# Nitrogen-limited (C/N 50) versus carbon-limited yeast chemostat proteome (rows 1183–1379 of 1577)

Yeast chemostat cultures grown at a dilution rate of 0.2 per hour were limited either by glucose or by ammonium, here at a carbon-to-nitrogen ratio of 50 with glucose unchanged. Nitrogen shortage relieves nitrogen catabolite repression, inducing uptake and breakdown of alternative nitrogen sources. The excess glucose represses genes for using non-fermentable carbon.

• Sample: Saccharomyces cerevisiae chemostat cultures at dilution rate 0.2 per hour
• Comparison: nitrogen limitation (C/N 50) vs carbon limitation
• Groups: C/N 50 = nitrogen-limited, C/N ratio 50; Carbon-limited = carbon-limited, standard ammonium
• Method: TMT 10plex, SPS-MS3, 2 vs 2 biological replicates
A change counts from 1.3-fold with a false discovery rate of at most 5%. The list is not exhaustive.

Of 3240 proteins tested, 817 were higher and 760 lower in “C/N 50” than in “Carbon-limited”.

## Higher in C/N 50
YRA2 (RNA annealing protein YRA2) [P36036]: 1.5-fold; CDC3 (Cell division control protein 3) [P32457]: 1.5-fold; ILV6 (Acetolactate synthase small subunit, mitochondrial) [P25605]: 1.5-fold; TGL3 (Triacylglycerol lipase 3) [P40308]: 1.5-fold; NTH1 (Cytosolic neutral trehalase) [P32356]: 1.5-fold; PUS7 (Multisubstrate pseudouridine synthase 7) [Q08647]: 1.5-fold; FAT1 (Very long-chain fatty acid transport protein) [P38225]: 1.5-fold; VMA5 (V-type proton ATPase subunit C) [P31412]: 1.5-fold; YIM1 (Protein YIM1) [P28625]: 1.5-fold; ARP5 (Actin-related protein 5) [P53946]: 1.5-fold; BET3 (Trafficking protein particle complex subunit BET3) [P36149]: 1.5-fold; PAM17 (Presequence translocated-associated motor subunit PAM17, mitochondrial) [P36147]: 1.5-fold; MCH1 (Probable transporter MCH1) [Q07376]: 1.5-fold.
COG4 (Conserved oligomeric Golgi complex subunit 4) [Q06096]: 1.5-fold; VPS29 (Vacuolar protein sorting-associated protein 29) [P38759]: 1.5-fold; TED1 (Protein TED1) [P40533]: 1.5-fold; FBP26 (Fructose-2,6-bisphosphatase) [P32604]: 1.5-fold; YJL132W (Uncharacterized protein YJL132W) [P47014]: 1.5-fold; MRC1 (Mediator of replication checkpoint protein 1) [P25588]: 1.5-fold; SAM3 (S-adenosylmethionine permease SAM3) [Q08986]: 1.5-fold; SUR7 (Protein SUR7) [P54003]: 1.5-fold; GSC2 (1,3-beta-glucan synthase component GSC2) [P40989]: 1.5-fold; SLY1 (Protein SLY1) [P22213]: 1.5-fold; GAS5 (1,3-beta-glucanosyltransferase GAS5) [Q08193]: 1.5-fold; STP2 (Transcription factor STP2) [P38704]: 1.5-fold; MET14 (Adenylyl-sulfate kinase) [Q02196]: 1.5-fold.
CCT3 (T-complex protein 1 subunit gamma) [P39077]: 1.5-fold; RNH70 (RNA exonuclease 1) [P53331]: 1.5-fold; HUA2 (Protein HUA2) [Q12134]: 1.5-fold; YMR196W (Uncharacterized protein YMR196W) [Q04336]: 1.5-fold; MCX1 (ATP-dependent clpX-like chaperone, mitochondrial) [P38323]: 1.5-fold; SAD1 (Pre-mRNA-splicing factor SAD1) [P43589]: 1.5-fold; ARG1 (Argininosuccinate synthase) [P22768]: 1.5-fold; VPS20 (Vacuolar protein sorting-associated protein 20) [Q04272]: 1.5-fold; KOG1 (Target of rapamycin complex 1 subunit KOG1) [P38873]: 1.5-fold; YNR021W (UPF0674 endoplasmic reticulum membrane protein YNR021W) [P53723]: 1.5-fold; VID22 (Vacuolar import and degradation protein 22) [Q05934]: 1.5-fold; LSM12 (Protein LSM12) [P38828]: 1.5-fold; GET3 (ATPase GET3) [Q12154]: 1.5-fold.
MEX67 (mRNA export factor MEX67) [Q99257]: 1.5-fold; AKL1 (Serine/threonine-protein kinase AKL1) [P38080]: 1.5-fold; VTI1 (t-SNARE VTI1) [Q04338]: 1.5-fold; GPP2 (Glycerol-1-phosphate phosphohydrolase 2) [P40106]: 1.5-fold; MUD1 (U1 small nuclear ribonucleoprotein A) [P32605]: 1.5-fold; SIS1 (Protein SIS1) [P25294]: 1.5-fold; NMA2 (Nicotinamide/nicotinic acid mononucleotide adenylyltransferase 2) [P53204]: 1.5-fold; SBE22 (Protein SBE22) [P38814]: 1.5-fold; VPS3 (Vacuolar protein sorting-associated protein 3) [P23643]: 1.5-fold; VMA13 (V-type proton ATPase subunit H) [P41807]: 1.5-fold; DTD1 (D-aminoacyl-tRNA deacylase) [Q07648]: 1.5-fold; SNX41 (Sorting nexin-41) [Q04053]: 1.5-fold; RRI2 (COP9 signalosome complex subunit 10) [Q12348]: 1.5-fold.
MET16 (Phosphoadenosine phosphosulfate reductase) [P18408]: 1.5-fold; YHC1 (U1 small nuclear ribonucleoprotein C) [Q05900]: 1.5-fold; VPS4 (Vacuolar protein sorting-associated protein 4) [P52917]: 1.5-fold; PRS1 (Ribose-phosphate pyrophosphokinase 1) [P32895]: 1.5-fold; NPC2 (Phosphatidylglycerol/phosphatidylinositol transfer protein) [Q12408]: 1.5-fold; CPR1 (Peptidyl-prolyl cis-trans isomerase) [P14832]: 1.5-fold; TY1B-JR2 (Transposon Ty1-JR2 Gag-Pol polyprotein) [P47100]: 1.5-fold; RTT107 (Regulator of Ty1 transposition protein 107) [P38850]: 1.5-fold; TFC7 (Transcription factor tau 55 kDa subunit) [Q12415]: 1.5-fold; RPL21B (Large ribosomal subunit protein eL21B) [Q12672]: 1.5-fold; NUM1 (Nuclear migration protein NUM1) [Q00402]: 1.5-fold; YBR056W (Uncharacterized glycosyl hydrolase YBR056W) [P38081]: 1.5-fold; PPA2 (Inorganic pyrophosphatase, mitochondrial) [P28239]: 1.5-fold.
YLR108C (BTB/POZ domain-containing protein YLR108C) [Q12259]: 1.5-fold; YGR127W (Uncharacterized protein YGR127W) [P53275]: 1.5-fold; RIF1 (Telomere length regulator protein RIF1) [P29539]: 1.5-fold; SRC1 (Inner nuclear membrane protein SRC1) [Q03707]: 1.5-fold; NUD1 (Protein NUD1) [P32336]: 1.5-fold; TSC10 (3-ketodihydrosphingosine reductase TSC10) [P38342]: 1.5-fold; KGD2 (Dihydrolipoyllysine-residue succinyltransferase component of 2-oxoglutarate dehydrogenase complex, mitochondrial) [P19262]: 1.5-fold; YKL023W (Uncharacterized protein YKL023W) [P36103]: 1.5-fold; URA2 (Multifunctional protein URA2) [P07259]: 1.5-fold; SRN2 (Protein SRN2) [Q99176]: 1.5-fold; EMC5 (ER membrane protein complex subunit 5) [P40540]: 1.5-fold; RFS1 (Protein RFS1) [P38234]: 1.5-fold; YJU3 (Monoglyceride lipase) [P28321]: 1.5-fold.
PTK2 (Serine/threonine-protein kinase PTK2/STK2) [P47116]: 1.5-fold; SSM4 (ERAD-associated E3 ubiquitin-protein ligase DOA10) [P40318]: 1.5-fold; APM4 (AP-2 complex subunit mu) [Q99186]: 1.5-fold; IML1 (Vacuolar membrane-associated protein IML1) [P47170]: 1.5-fold; SEC66 (Translocation protein SEC66) [P33754]: 1.4-fold; BEM2 (GTPase-activating protein BEM2/IPL2) [P39960]: 1.4-fold; SPC34 (DASH complex subunit SPC34) [P36131]: 1.4-fold; YSP2 (Membrane-anchored lipid-binding protein YSP2) [Q06681]: 1.4-fold; ERG25 (C-4 methylsterol oxidase ERG25) [P53045]: 1.4-fold; GAL11 (Mediator of RNA polymerase II transcription subunit 15) [P19659]: 1.4-fold; YIA6 (Mitochondrial nicotinamide adenine dinucleotide transporter 1) [P40556]: 1.4-fold; ADH3 (Alcohol dehydrogenase 3, mitochondrial) [P07246]: 1.4-fold; IST2 (Increased sodium tolerance protein 2) [P38250]: 1.4-fold.
PIK1 (Phosphatidylinositol 4-kinase PIK1) [P39104]: 1.4-fold; HEM4 (Uroporphyrinogen-III synthase) [P06174]: 1.4-fold; SSF1 (Ribosome biogenesis protein SSF1) [P38789]: 1.4-fold; INM1 (Inositol monophosphatase 1) [P38710]: 1.4-fold; UBP2 (Ubiquitin carboxyl-terminal hydrolase 2) [Q01476]: 1.4-fold; RCF1 (Respiratory supercomplex factor 1, mitochondrial) [Q03713]: 1.4-fold; PCM1 (Phosphoacetylglucosamine mutase) [P38628]: 1.4-fold; CYS4 (Cystathionine beta-synthase) [P32582]: 1.4-fold.

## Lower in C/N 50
POP7 (Ribonucleases P/MRP protein subunit POP7) [P38291]: 1.4-fold; TMA16 (Translation machinery-associated protein 16) [Q08687]: 1.4-fold; SSC1 (Import motor subunit, mitochondrial) [P0CS90]: 1.4-fold; CAF16 (CCR4-associated factor 16) [P43569]: 1.4-fold; RPS25B (Small ribosomal subunit protein eS25B) [P0C0T4]: 1.4-fold; YMR31 (Alpha-ketoglutarate dehydrogenase subunit 4, mitochondrial) [P19955]: 1.4-fold; GIS4 (Protein GIS4) [Q04233]: 1.4-fold; PRP42 (U1 small nuclear ribonucleoprotein component PRP42) [Q03776]: 1.4-fold; STE24 (CAAX prenyl protease 1) [P47154]: 1.4-fold; YLR419W (Putative ATP-dependent RNA helicase YLR419W) [Q06698]: 1.4-fold.
PSH1 (RING finger protein PSH1) [Q12161]: 1.4-fold; MSB3 (GTPase-activating protein GYP3) [P48566]: 1.4-fold; EFM1 (Protein-lysine N-methyltransferase EFM1) [P38732]: 1.4-fold; BET1 (Protein transport protein BET1) [P22804]: 1.4-fold; RCF2 (Respiratory supercomplex factor 2, mitochondrial) [P53721]: 1.4-fold; UTP6 (U3 small nucleolar RNA-associated protein 6) [Q02354]: 1.4-fold; ERV29 (ER-derived vesicles protein ERV29) [P53337]: 1.4-fold; NMD5 (Nonsense-mediated mRNA decay protein 5) [P46970]: 1.4-fold; CNE1 (Calnexin homolog) [P27825]: 1.4-fold; PIM1 (Lon protease homolog, mitochondrial) [P36775]: 1.4-fold.
ATP5 (ATP synthase subunit 5, mitochondrial) [P09457]: 1.4-fold; MOD5 (tRNA dimethylallyltransferase) [P07884]: 1.4-fold; YPR114W (Uncharacterized TLC domain-containing protein YPR114W) [Q06107]: 1.4-fold; VCX1 (Vacuolar calcium ion transporter) [Q99385]: 1.4-fold; OMS1 (Methyltransferase OMS1, mitochondrial) [Q06668]: 1.4-fold; YJL070C (Inactive deaminase YJL070C) [P40361]: 1.4-fold; NST1 (Stress response protein NST1) [P53935]: 1.4-fold; MOT3 (Transcriptional activator/repressor MOT3) [P54785]: 1.4-fold; UTP9 (U3 small nucleolar RNA-associated protein 9) [P38882]: 1.4-fold; RPL19A (Large ribosomal subunit protein eL19A) [P0CX82]: 1.4-fold.
PAM16 (Mitochondrial import inner membrane translocase subunit TIM16) [P42949]: 1.4-fold; TOP1 (DNA topoisomerase 1) [P04786]: 1.4-fold; SPE2 (S-adenosylmethionine decarboxylase proenzyme) [P21182]: 1.4-fold; APL6 (AP-3 complex subunit beta) [P46682]: 1.4-fold; RBD2 (Rhomboid-type serine protease 2) [Q12270]: 1.4-fold; URA5 (Orotate phosphoribosyltransferase 1) [P13298]: 1.4-fold; CWH43 (Protein CWH43) [P25618]: 1.4-fold; ELP6 (Elongator complex protein 6) [Q04868]: 1.4-fold; EAF1 (Chromatin modification-related protein EAF1) [Q06337]: 1.4-fold; DSK2 (Ubiquitin domain-containing protein DSK2) [P48510]: 1.4-fold.
CUE3 (RQC trigger complex subunit CUE3) [P53137]: 1.4-fold; RRP14 (Ribosomal RNA-processing protein 14) [P36080]: 1.4-fold; SEC11 (Signal peptidase complex catalytic subunit SEC11) [P15367]: 1.4-fold; PER33 (Pore and endoplasmic reticulum protein of 33 kDa) [Q12144]: 1.4-fold; SXM1 (Importin beta SMX1) [Q04175]: 1.4-fold; IRC5 (Uncharacterized ATP-dependent helicase IRC5) [P43610]: 1.4-fold; AIM14 (Probable metalloreductase AIM14) [P53109]: 1.4-fold; REX3 (RNA exonuclease 3) [Q12090]: 1.4-fold; EBS1 (Nonsense-mediated mRNA decay factor EBS1) [Q03466]: 1.4-fold; NSE1 (Non-structural maintenance of chromosomes element 1) [Q07913]: 1.4-fold.
APE4 (Aspartyl aminopeptidase 4) [P38821]: 1.4-fold; MRPS18 (Small ribosomal subunit protein uS11m) [P42847]: 1.4-fold; YCR016W (Uncharacterized protein YCR016W) [P25617]: 1.4-fold; CFT1 (Protein CFT1) [Q06632]: 1.4-fold; MLP2 (Protein MLP2) [P40457]: 1.4-fold; ARP9 (Actin-like protein ARP9) [Q05123]: 1.4-fold; MGR1 (Mitochondrial inner membrane i-AAA protease supercomplex subunit MGR1) [P25573]: 1.4-fold; MET18 (DNA repair/transcription protein MET18/MMS19) [P40469]: 1.4-fold; ARG8 (Acetylornithine aminotransferase, mitochondrial) [P18544]: 1.4-fold; COX26 (Cytochrome c oxidase subunit 26, mitochondrial) [Q2V2P9]: 1.4-fold.
RAD27 (Flap endonuclease 1) [P26793]: 1.4-fold; RPS22A (Small ribosomal subunit protein uS8A) [P0C0W1]: 1.4-fold; ABZ2 (Aminodeoxychorismate lyase) [Q03266]: 1.4-fold; SIP2 (SNF1 protein kinase subunit beta-2) [P34164]: 1.4-fold; SWP82 (SWI/SNF global transcription activator complex subunit SWP82) [P43554]: 1.4-fold; SMD2 (Small nuclear ribonucleoprotein Sm D2) [Q06217]: 1.4-fold; GCR2 (Glycolytic genes transcriptional activator GCR2) [Q01722]: 1.4-fold; HSP78 (Heat shock protein 78, mitochondrial) [P33416]: 1.4-fold; LYS21 (Homocitrate synthase, mitochondrial) [Q12122]: 1.4-fold; ATP4 (ATP synthase subunit 4, mitochondrial) [P05626]: 1.4-fold.
ISD11 (Protein ISD11) [Q6Q560]: 1.4-fold; HPT1 (Hypoxanthine-guanine phosphoribosyltransferase) [Q04178]: 1.4-fold; HMI1 (ATP-dependent DNA helicase HMI1, mitochondrial) [Q12039]: 1.4-fold; IKI3 (Elongator complex protein 1) [Q06706]: 1.4-fold; YKR070W (Mitochondrial hydrolase YKR070W) [P36151]: 1.4-fold; YLL054C (Uncharacterized transcriptional regulatory protein YLL054C) [Q12244]: 1.4-fold; POA1 (ADP-ribose 1''-phosphate phosphatase) [P38218]: 1.4-fold; NOP2 (25S rRNA (cytosine(2870)-C(5))-methyltransferase) [P40991]: 1.4-fold; MRPL15 (Large ribosomal subunit protein mL57) [P36523]: 1.4-fold; HEM2 (Delta-aminolevulinic acid dehydratase) [P05373]: 1.4-fold.
SAS4 (Something about silencing protein 4) [Q04003]: 1.4-fold; LOS1 (Exportin-T) [P33418]: 1.4-fold; SAS10 (Something about silencing protein 10) [Q12136]: 1.4-fold; VAS1 (Valine--tRNA ligase, mitochondrial) [P07806]: 1.4-fold; SDH5 (Succinate dehydrogenase assembly factor 2, mitochondrial) [Q08230]: 1.4-fold; ARB1 (ABC transporter ATP-binding protein ARB1) [P40024]: 1.4-fold; ATP20 (ATP synthase subunit g, mitochondrial) [Q12233]: 1.4-fold; UTP10 (U3 small nucleolar RNA-associated protein 10) [P42945]: 1.4-fold; ERO1 (Endoplasmic oxidoreductin-1) [Q03103]: 1.4-fold; TAM41 (Phosphatidate cytidylyltransferase, mitochondrial) [P53230]: 1.4-fold.
RIC1 (Guanine nucleotide exchange factor subunit RIC1) [P40395]: 1.4-fold; MIC60 (MICOS complex subunit MIC60) [P36112]: 1.4-fold; HAL9 (Halotolerance protein 9) [Q12180]: 1.4-fold; MDL2 (ATP-dependent permease MDL2, mitochondrial) [P33311]: 1.3-fold; NIP1 (Eukaryotic translation initiation factor 3 subunit C) [P32497]: 1.3-fold; RRN3 (RNA polymerase I-specific transcription initiation factor RRN3) [P36070]: 1.3-fold; SPB4 (ATP-dependent rRNA helicase SPB4) [P25808]: 1.3-fold; PAN2 (PAN2-PAN3 deadenylation complex catalytic subunit PAN2) [P53010]: 1.3-fold.